# Human herpesvirus 1 Cytoplasmic envelopment protein 1 (UL7) [P10191]

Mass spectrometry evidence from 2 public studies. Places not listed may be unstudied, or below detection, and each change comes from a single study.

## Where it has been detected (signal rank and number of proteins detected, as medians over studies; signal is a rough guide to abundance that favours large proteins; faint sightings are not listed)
- iPSC-derived neurons (Homo sapiens with Human alphaherpesvirus 1)  #3200 of 8400 (1 study)
- mature monocyte-derived dendritic cells (Homo sapiens with human herpesvirus 2)  #2400 of 3800 (1 study)
- monocyte-derived mature dendritic cells (Homo sapiens with Human alphaherpesvirus 1)  #2400 of 3900 (1 study)

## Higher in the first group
- HSV-1 (MOI 0.1, 5 days) vs mock infection, in human iPSC-derived (KOLF2.1J) neurons differentiated for 21 days: 9.8× (n=3)
- HSV-1 (MOI 1, 5 days) vs mock infection, in human iPSC-derived (KOLF2.1J) neurons differentiated for 21 days: 11× (n=3)
- HSV-1 infection (8 h) vs mock infection, in monocyte-derived mature dendritic cells generated in culture from human blood: quantified only in HSV-1 8 h (n=3)